**BOP1 – Ribosome biogenesis protein BOP1 in Gallus gallus**

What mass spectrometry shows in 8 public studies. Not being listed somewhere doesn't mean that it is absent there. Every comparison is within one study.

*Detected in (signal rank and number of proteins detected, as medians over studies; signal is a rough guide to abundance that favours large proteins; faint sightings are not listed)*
* DT40 cells | rank 510 of 4100 (1 study)
* chondrogenic micromass culture | rank 920 of 5900 (1 study)
* bursa of Fabricius (Gallus gallus with Reticuloendotheliosis virus) | rank 1300 of 5600 (1 study)
* midbrain | rank 1300 of 5800 (1 study)
* liver | rank 3300 of 5300 (1 study)
* brain | rank 3700 of 6300 (1 study)

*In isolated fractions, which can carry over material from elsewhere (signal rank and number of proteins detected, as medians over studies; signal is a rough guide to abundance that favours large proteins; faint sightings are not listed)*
* DT40 cells, chromatin | rank 270 of 4200 (1 study)
* cultured cells, chromosome scaffold | rank 82 of 300 (1 study)

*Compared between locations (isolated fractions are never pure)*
* Gallus gallus embryo cells; migrasomes (collagen) vs cell body: 2.2-fold lower (n=3)
* Gallus gallus embryo cells; migrasomes (trypsin) vs cell body: 1.6-fold lower (n=2)